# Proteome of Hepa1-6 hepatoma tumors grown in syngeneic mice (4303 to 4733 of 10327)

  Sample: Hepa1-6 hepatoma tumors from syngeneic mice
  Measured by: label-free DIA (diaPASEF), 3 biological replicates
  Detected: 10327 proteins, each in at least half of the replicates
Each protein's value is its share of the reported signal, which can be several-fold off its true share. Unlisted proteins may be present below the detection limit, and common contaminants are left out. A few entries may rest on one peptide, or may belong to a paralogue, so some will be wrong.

rank,symbol,accession,abundance (ppm)
4303,Pex16,Q91XC9,22
4304,Gpt2,Q8BGT5,22
4305,Ufsp2,Q99K23,22
4306,Crls1,Q80ZM8,22
4307,Prpf39,Q8K2Z2,22
4308,Q8C3W1,Q8C3W1,22
4309,P01647,P01647,22
4310,Prodh,Q9WU79,22
4311,Cox4i2,Q91W29,22
4312,Specc1l,Q2KN98,22
4313,Adam17,Q9Z0F8,22
4314,Tmem9b,Q9JJR8,22
4315,Polb,Q8K409,22
4316,Zftraf1,P0DW87,22
4317,Ctu1,Q99J10,22
4318,Sos1,Q62245,22
4319,Serhl,Q9EPB5,22
4320,Ift22,Q9DAI2,22
4321,Mt2,P02798,22
4322,Tbc1d9b,Q5SVR0,22
4323,Cep63,Q3UPP8,22
4324,Dcaf10,A2AKB9,22
4325,Ctsg,P28293,22
4326,Ints3,Q7TPD0,22
4327,Sp3,O70494,21
4328,Cd180,Q62192,21
4329,Plcg2,Q8CIH5,21
4330,Man2b2,O54782,21
4331,Atp9b,P98195,21
4332,Dcaf1,Q80TR8,21
4333,Naalad2,Q9CZR2,21
4334,Wdr70,Q3TWF6,21
4335,Top1mt,Q8R4U6,21
4336,Sbf1,Q6ZPE2,21
4337,Atp6ap1,Q9R1Q9,21
4338,Dmxl1,Q6PNC0,21
4339,Nxt2,Q3UNA4,21
4340,Nbeal2,Q6ZQA0,21
4341,Syvn1,Q9DBY1,21
4342,Cdk17,Q8K0D0,21
4343,Arhgap25,Q8BYW1,21
4344,Pars2,Q8CFI5,21
4345,Cox19,Q8K0C8,21
4346,Tp53bp1,P70399,21
4347,Trip6,Q9Z1Y4,21
4348,Prim1,P20664,21
4349,Fpgs,P48760,21
4350,Vcpip1,Q8CDG3,21
4351,Ecsit,Q9QZH6,21
4352,Tp53rkb,Q99PW4,21
4353,Dock5,B2RY04,21
4354,Pecam1,Q08481,21
4355,Reep4,Q8K072,21
4356,Ppp2r2d,Q925E7,21
4357,Abcb11,Q9QY30,21
4358,Deptor,Q570Y9,21
4359,Sugp1,Q8CH02,21
4360,Thbs2,Q03350,21
4361,Reep6,Q9JM62,21
4362,Lrrc20,Q8CI70,21
4363,Dpcd,Q8BPA8,21
4364,Dcxr,Q91X52,21
4365,Rpia,P47968,21
4366,Cd14,P10810,21
4367,Smc6,Q924W5,21
4368,Cbx5,Q61686,21
4369,Mtmr12,Q80TA6,21
4370,Lipe,P54310,21
4371,Phykpl,Q8R1K4,21
4372,Gtf2f1,Q3THK3,21
4373,Golim4,Q8BXA1,21
4374,Cbr3,Q8K354,21
4375,Ces2e,Q8BK48,21
4376,Heatr5b,Q8C547,21
4377,Odr4,Q4PJX1,21
4378,Znf800,Q0VEE6,21
4379,Paxbp1,P58501,21
4380,Exo1,Q9QZ11,21
4381,Commd9,Q8K2Q0,21
4382,Emc10,Q3TAS6,21
4383,Frmd8,Q3UFK8,21
4384,Tom1,O88746,21
4385,Med16,Q6PGF3,21
4386,Mrps33,Q9D2R8,21
4387,Tuba8,Q9JJZ2,21
4388,Trmt1l,A2RSY6,21
4389,Rimoc1,Q8BR90,21
4390,Nedd9,O35177,21
4391,Bub1b,Q9Z1S0,21
4392,Vrk2,Q8BN21,21
4393,Cd9,P40240,21
4394,Pten,O08586,21
4395,Setx,A2AKX3,21
4396,Gcc2,Q8CHG3,21
4397,Rexo4,Q6PAQ4,21
4398,Psen1,P49769,21
4399,Uros,P51163,21
4400,Specc1,Q5SXY1,21
4401,Rpusd4,Q9CWX4,21
4402,Igsf8,Q8R366,21
4403,Cog8,Q9JJA2,21
4404,Phldb1,Q6PDH0,21
4405,Daglb,Q91WC9,21
4406,Raf1,Q99N57,21
4407,Edf1,Q9JMG1,21
4408,Cdkal1,Q91WE6,21
4409,Trappc2l,Q9JME7,21
4410,Gnl2,Q99LH1,21
4411,Mttp,O08601,21
4412,Ptprj,Q64455,20
4413,Utp14b,Q6EJB6,20
4414,Lsg1,Q3UM18,20
4415,Gng2,P63213,20
4416,Gpd1,P13707,20
4417,Mark3,Q03141,20
4418,Tomm40l,Q9CZR3,20
4419,Stx6,Q9JKK1,20
4420,Ccnh,Q61458,20
4421,Bcl10,Q9Z0H7,20
4422,Rab33b,O35963,20
4423,Cdkn1b,P46414,20
4424,Akap10,O88845,20
4425,Sdcbp,O08992,20
4426,Mrpl32,Q9DCI9,20
4427,Pi4kb,Q8BKC8,20
4428,Cpn2,Q9DBB9,20
4429,Tnnt1,O88346,20
4430,RO60,O08848,20
4431,Tmem176a,Q9DCS1,20
4432,Ppil3,Q9D6L8,20
4433,Nudt14,Q9D142,20
4434,Atp6v0a2,P15920,20
4435,Col8a1,Q00780,20
4436,Thsd7a,Q69ZU6,20
4437,Slc35e1,Q8CD26,20
4438,Ndc1,Q8VCB1,20
4439,Stard3nl,Q9DCI3,20
4440,Loxl4,Q924C6,20
4441,Srl,Q7TQ48,20
4442,Eipr1,Q8K0G5,20
4443,Ankrd52,Q8BTI7,20
4444,Aldh3b1,Q80VQ0,20
4445,Phip,Q8VDD9,20
4446,Tmem41b,Q8K1A5,20
4447,Tmcc2,Q80W04,20
4448,Wtap,Q9ER69,20
4449,Golph3l,Q8R088,20
4450,Fam76b,Q80XP8,20
4451,Srpk2,O54781,20
4452,Spryd7,Q3TFQ1,20
4453,C1qtnf5,Q8K479,20
4454,Acad10,Q8K370,20
4455,Ube2q2,Q8K2Z8,20
4456,Plch1,Q4KWH5,20
4457,Armh3,Q6PD19,20
4458,Plekhs1,Q8BW88,20
4459,Heatr6,Q6P1G0,20
4460,Plin4,O88492,20
4461,Hemk2,Q6SKR2,20
4462,Lyrm4,Q8K215,20
4463,Med23,Q80YQ2,20
4464,Slc25a40,Q8BGP6,20
4465,Pfkfb4,Q6DTY7,20
4466,Exoc5,Q3TPX4,20
4467,Acsl6,Q91WC3,20
4468,Dhx33,Q80VY9,20
4469,Bicd2,Q921C5,20
4470,Lonp2,Q9DBN5,20
4471,Nelfe,P19426,20
4472,Usp6nl,Q80XC3,20
4473,Sars2,Q9JJL8,20
4474,Rdh13,Q8CEE7,20
4475,Ehmt2,Q9Z148,20
4476,Dnajc1,Q61712,20
4477,Uck1,P52623,20
4478,Tor1a,Q9ER39,20
4479,Mbl1,P39039,20
4480,Trim32,Q8CH72,20
4481,Notch2,O35516,20
4482,Tmf1,B9EKI3,20
4483,Phactr4,Q501J7,20
4484,Dpy19l1,A6X919,20
4485,Rabgap1l,A6H6A9,20
4486,Emilin1,Q99K41,20
4487,Lancl2,Q9JJK2,20
4488,Shoc2,O88520,20
4489,Eri1,Q7TMF2,20
4490,Scly,Q9JLI6,20
4491,Htt,P42859,20
4492,Rab9b,Q8BHH2,20
4493,Cdc34,Q8CFI2,20
4494,Srp19,Q9D7A6,20
4495,Tacc1,Q6Y685,20
4496,Suds3,Q8BR65,20
4497,Coa3,Q9D2R6,20
4498,Utp23,Q9CX11,20
4499,Elmo3,Q8BYZ7,20
4500,Ppp1r12c,Q3UMT1,20
4501,Cirbp,P60824,20
4502,P01746,P01746,20
4503,Med20,Q9R0X0,19
4504,Mtcl2,E1U8D0,19
4505,Rdh10,Q8VCH7,19
4506,Ift74,Q8BKE9,19
4507,Golga5,Q9QYE6,19
4508,Timp2,P25785,19
4509,Pole3,Q9JKP7,19
4510,Ctdsp1,P58466,19
4511,Rap2c,Q8BU31,19
4512,Nckap1l,Q8K1X4,19
4513,Gpx7,Q99LJ6,19
4514,Apbb1ip,Q8R5A3,19
4515,Ints7,Q7TQK1,19
4516,Usp46,P62069,19
4517,Atraid,Q6PGD0,19
4518,Slc26a2,Q62273,19
4519,Rmnd5a,Q80YQ8,19
4520,Epn1,Q80VP1,19
4521,Ydjc,Q14BV6,19
4522,Efemp1,Q8BPB5,19
4523,Smyd2,Q8R5A0,19
4524,Vti1a,O89116,19
4525,Ube2q1,Q7TSS2,19
4526,Mob2,Q8VI63,19
4527,Polr1f,Q78WZ7,19
4528,Ankrd40,Q5SUE8,19
4529,Pip4p1,Q3TWL2,19
4530,Atp7a,Q64430,19
4531,C1ra,Q8CG16,19
4532,Mau2,Q9D2X5,19
4533,Mepce,Q8K3A9,19
4534,Fbxo3,Q9DC63,19
4535,Iqsec1,Q8R0S2,19
4536,Psmg4,P0C7N9,19
4537,Slc30a9,Q5IRJ6,19
4538,Znhit3,Q9CQK1,19
4539,Llgl2,Q3TJ91,19
4540,Rin2,Q9D684,19
4541,Med25,Q8VCB2,19
4542,Pitpnc1,Q8K4R4,19
4543,Pikfyve,Q9Z1T6,19
4544,H1-2,P15864,19
4545,Dhx32,Q8BZS9,19
4546,Cdh5,P55284,19
4547,Epb41l3,Q9WV92,19
4548,Tbc1d5,Q80XQ2,19
4549,Myh7b,A2AQP0,19
4550,Myrf,Q3UR85,19
4551,Serinc3,Q9QZI9,19
4552,Nsmce3,Q9CPR8,19
4553,Tdrkh,Q80VL1,19
4554,Abcc4,E9Q236,19
4555,Commd1,Q8K4M5,19
4556,Ipo8,Q7TMY7,19
4557,Ttc39b,Q8BYY4,19
4558,Gphn,Q8BUV3,19
4559,Ptdss1,Q99LH2,19
4560,Piezo1,E2JF22,19
4561,Agfg2,Q80WC7,19
4562,Atp8a1,P70704,19
4563,Loxl2,P58022,19
4564,Pbk,Q9JJ78,19
4565,Tmem161a,Q8VCA6,19
4566,Ythdc1,E9Q5K9,19
4567,Mark2,Q05512,19
4568,Rbm27,Q5SFM8,19
4569,Snap29,Q9ERB0,19
4570,Lman2l,P59481,19
4571,Ptcd2,Q8R3K3,19
4572,Ciao3,Q7TMW6,19
4573,Slc6a6,O35316,19
4574,Ampd3,O08739,19
4575,Pdpk1,Q9Z2A0,19
4576,Rab24,P35290,19
4577,Hook2,Q7TMK6,19
4578,Iscu,Q9D7P6,19
4579,Col5a1,O88207,19
4580,Golga3,P55937,19
4581,Dhrs13,Q5SS80,19
4582,Fhit,O89106,19
4583,Ahr,P30561,19
4584,Smarcad1,Q04692,19
4585,Ndufaf5,A2APY7,19
4586,Ncam1,P13595,19
4587,Pik3ca,P42337,19
4588,Ifih1,Q8R5F7,19
4589,Gtf3c5,Q8R2T8,19
4590,Lgals8,Q9JL15,19
4591,Stambpl1,Q76N33,19
4592,Ifit3,Q64345,19
4593,Chd2,E9PZM4,19
4594,Nefm,P08553,19
4595,Tekt4,Q149S1,19
4596,Znf830,Q8R1N0,19
4597,Klhl42,Q8BFQ9,19
4598,Pdrg1,P59048,19
4599,Msra,Q9D6Y7,18
4600,Slc39a7,Q31125,18
4601,Mt1,P02802,18
4602,Rbm7,Q9CQT2,18
4603,Cd200,O54901,18
4604,Trappc6b,Q9D289,18
4605,Ei24,Q61070,18
4606,Fanci,Q8K368,18
4607,Nhlrc3,Q8CCH2,18
4608,Kntc1,Q8C3Y4,18
4609,Rufy2,Q8R4C2,18
4610,Rprd2,Q6NXI6,18
4611,Ctdnep1,Q3TP92,18
4612,Aasdhppt,Q9CQF6,18
4613,Rabl6,Q5U3K5,18
4614,Kdm3b,Q6ZPY7,18
4615,Gripap1,Q8VD04,18
4616,Ints9,Q8K114,18
4617,Dck,P43346,18
4618,Adgrf5,G5E8Q8,18
4619,Ube2a,Q9Z255,18
4620,Arhgap29,Q8CGF1,18
4621,Csf1r,P09581,18
4622,Tbc1d10b,Q8BHL3,18
4623,Ankrd13a,Q80UP5,18
4624,C8g,Q8VCG4,18
4625,Stn1,Q8K2X3,18
4626,Pvalb,P32848,18
4627,Tmem63a,Q91YT8,18
4628,Pold3,Q9EQ28,18
4629,Rhbdd1,Q8BHC7,18
4630,Myd88,P22366,18
4631,Ptk7,Q8BKG3,18
4632,Man1b1,A2AJ15,18
4633,Cpa3,P15089,18
4634,Kat7,Q5SVQ0,18
4635,Mapre2,Q8R001,18
4636,Icam2,P35330,18
4637,Arl2bp,Q9D385,18
4638,Cyp4f14,Q9EP75,18
4639,Slfn1,Q9Z0I7,18
4640,Rnaseh2a,Q9CWY8,18
4641,Ppp4r3b,Q922R5,18
4642,Acot11,Q8VHQ9,18
4643,Fxn,O35943,18
4644,Txn2,P97493,18
4645,Gorasp1,Q91X51,18
4646,Chkb,O55229,18
4647,Trappc12,Q8K2L8,18
4648,Ears2,Q9CXJ1,18
4649,Hsd11b1,P50172,18
4650,Ergic2,Q9CR89,18
4651,Washc2,Q6PGL7,18
4652,Srgap1,Q91Z69,18
4653,C1s2,Q8CFG8,18
4654,Tktl1,Q99MX0,18
4655,Cmbl,Q8R1G2,18
4656,Tppp3,Q9CRB6,18
4657,Pou2f1,P25425,18
4658,Sarg,Q8BI29,18
4659,Kras,P32883,18
4660,Pcyt1a,P49586,18
4661,Atp11b,Q6DFW5,18
4662,Nol8,Q3UHX0,18
4663,Tmem115,Q9WUH1,18
4664,Jund,P15066,18
4665,Brd2,Q7JJ13,18
4666,Stx18,Q8VDS8,18
4667,Rps6ka1,P18653,18
4668,Ncor1,Q60974,18
4669,Podxl,Q9R0M4,18
4670,Wdr33,Q8K4P0,18
4671,Mmrn2,A6H6E2,18
4672,Prkaa2,Q8BRK8,18
4673,Retreg3,Q9CQV4,18
4674,Cwc22,Q8C5N3,18
4675,Ifi211,P0DOV1,18
4676,Tprkb,Q8QZZ7,18
4677,Fam136a,Q9CR98,18
4678,Slc66a3,Q8C6U2,18
4679,Abhd11,Q8K4F5,18
4680,Gnb4,P29387,18
4681,Ypel5,P62700,18
4682,Mbd3,Q9Z2D8,18
4683,Noa1,Q9JJG9,18
4684,Nol4l,Q6DIB4,18
4685,Dhrs7,Q9CXR1,18
4686,Hsd17b8,P50171,18
4687,Q9CYI0,Q9CYI0,18
4688,Hsd17b7,O88736,18
4689,Polr3b,P59470,18
4690,Q9CYS6,Q9CYS6,18
4691,P01723,P01723,18
4692,Mrpl55,Q9CZ83,18
4693,Pik3c3,Q6PF93,18
4694,Bckdhb,Q6P3A8,18
4695,Sorbs3,Q9R1Z8,18
4696,Prxl2b,Q9DB60,18
4697,Relb,Q04863,18
4698,Fez2,Q6TYB5,18
4699,Dda1,Q9D9Z5,18
4700,Psmd10,Q9Z2X2,18
4701,Dync2i1,Q8C761,18
4702,Wipf1,Q8K1I7,18
4703,Sestd1,Q80UK0,18
4704,Mrps14,Q9CR88,18
4705,Pik3cg,Q9JHG7,18
4706,Stk25,Q9Z2W1,18
4707,B4galt1,P15535,18
4708,Gprc5c,Q8K3J9,18
4709,Lama3,Q61789,18
4710,Ccdc88a,Q5SNZ0,18
4711,Mfsd5,Q921Y4,18
4712,Chaf1b,Q9D0N7,18
4713,Pfkfb2,P70265,18
4714,Nkiras2,Q9CR56,18
4715,Bmp2k,Q91Z96,18
4716,Ube2f,Q9CY34,18
4717,Asf1a,Q9CQE6,18
4718,Bet1,O35623,17
4719,Thoc3,Q8VE80,17
4720,Acyp2,P56375,17
4721,Cnnm3,Q32NY4,17
4722,Gfod1,Q3UHD2,17
4723,Gmeb2,P58929,17
4724,Rabl3,Q9D4V7,17
4725,Casp2,P29594,17
4726,Hmbs,P22907,17
4727,Rbm4,Q8C7Q4,17
4728,Cd274,Q9EP73,17
4729,Atp5if1,O35143,17
4730,Cetn3,O35648,17
4731,Gbp5,Q8CFB4,17
4732,Cdc123,Q8CII2,17
4733,Vps13c,Q8BX70,17